**Vasp, Vasodilator-stimulated phosphoprotein, Rattus norvegicus [F7EWC1]**

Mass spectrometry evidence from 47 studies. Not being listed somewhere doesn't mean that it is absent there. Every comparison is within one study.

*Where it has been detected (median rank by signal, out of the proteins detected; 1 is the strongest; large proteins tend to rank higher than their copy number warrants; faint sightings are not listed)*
- NR8383 cells	#230 of 6000 (1 study)
- thymus	#530 of 3800 (1 study)
- glomerulus	#700 of 6200 (1 study)
- blood	#340 of 1400 (1 study)
- submandibular gland	#640 of 4700 (1 study)
- colon	#420 of 1800 (1 study)
- lung	#1100 of 7600 (2 studies, 710 to 1400)
- primitive heart tube	#1100 of 7100 (1 study)
- INS-1E cells	#1500 of 10000 (1 study)
- cardiomyocytes	#1000 of 4000 (3 studies, 640 to 1600)
- kidney tubules	#1300 of 5900 (1 study)
- INS-1 cells	#1200 of 5000 (1 study)
- cardiac fibroblasts	#900 of 2800 (1 study)
- Sertoli cells	#1200 of 4400 (1 study)
- astrocytes	#1100 of 3700 (1 study)
- cultured neuronal cells	#1400 of 6300 (1 study)
- PC12 cells	#1100 of 3700 (2 studies, 920 to 1300)
- bone marrow mesenchymal stromal cells	#1600 of 7300 (1 study)
- cardiomyocyte-neuron co-culture	#960 of 2500 (1 study)
- heart primordium	#1900 of 7200 (1 study)
- left atrium	#1700 of 5600 (1 study)
- right atrium	#1800 of 5700 (1 study)
- right ventricle	#1700 of 5300 (1 study)
- skeletal muscle	#1500 of 3400 (1 study)
- atrial cardiomyocytes	#1800 of 4400 (1 study)
- trigeminal ganglion	#1800 of 4800 (1 study)
- left ventricle	#2000 of 5400 (1 study)
- cerebellar white matter	#1900 of 4900 (1 study)
- cerebellum molecular layer	#2000 of 5100 (1 study)
- prostate	#2000 of 3900 (1 study)
- kidney	#2900 of 7300 (3 studies, 1900 to 2900)
- heart left ventricle	#2000 of 3600 (2 studies, 1900 to 2100)
- ovary	#1700 of 2400 (1 study)
- heart	#2400 of 4600 (5 studies, 1800 to 2700)
- liver	#2900 of 5900 (2 studies, 2500 to 3300)
- neurointermediate lobe of pituitary	#3400 of 7400 (2 studies, 3200 to 3700)
- spinal cord	#3300 of 6700 (2 studies, 2900 to 3700)
- testis	#3000 of 5600 (1 study)
- frontal cortex	#2900 of 4800 (1 study)
- cortical neurons	#3100 of 4700 (1 study)
- hippocampus	#4500 of 8500 (2 studies, 4200 to 4800)

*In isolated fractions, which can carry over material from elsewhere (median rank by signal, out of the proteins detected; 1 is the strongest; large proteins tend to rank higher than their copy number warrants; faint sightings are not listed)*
- INS-1E cells, cytoplasm	#650 of 6800 (1 study)
- cultured neuronal cells, culture medium	#770 of 2900 (1 study)

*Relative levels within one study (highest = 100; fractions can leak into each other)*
- lung 100, skeletal muscle 41, kidney 31, testis 14
- fractions of INS-1E cells: cytoplasm 100, whole 29, membranes 4, nucleus 3

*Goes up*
- right cerebral cortex of adult rats | MCAO with 7 days reperfusion vs sham | 2× (n=4)
- hippocampus of young (1.5-month-old) male rats | NHE6 knockout vs wild type | 1.3× (n=7)

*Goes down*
- membrane-enriched fraction of rat L6 myoblast cell line differentiated into myotubes | 7-day myotubes vs undifferentiated myoblasts | 1.4× (n=3)

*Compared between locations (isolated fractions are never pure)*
- Rattus norvegicus INS-1E cells | cytoplasm vs total lysate | 2.7× higher (n=3)
- Rattus norvegicus INS-1E cells | membrane fraction vs total lysate | 9.8× lower (n=3)
- Rattus norvegicus INS-1E cells | nucleus vs total lysate | 11× lower (n=3)
- Rattus norvegicus | tubules vs glomeruli, after ex vivo perifusion | 2.5× lower (n=3)
- Rattus norvegicus | lung vs kidney | 3× higher (n=4)
- Rattus norvegicus | testis vs kidney | 2.1× lower (n=4)

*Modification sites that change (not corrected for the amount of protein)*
- S316 phosphorylation (F7EWC1): differentiated rat L6 myotubes | aripiprazole vs untreated | 2.5× higher (n=4)
- S316 phosphorylation (F7EWC1): differentiated rat L6 myotubes | thapsigargin vs untreated | 5.6× higher (n=4)
- S319 phosphorylation (F7EWC1): differentiated rat L6 myotubes | thapsigargin vs untreated | 8.8× higher (n=4)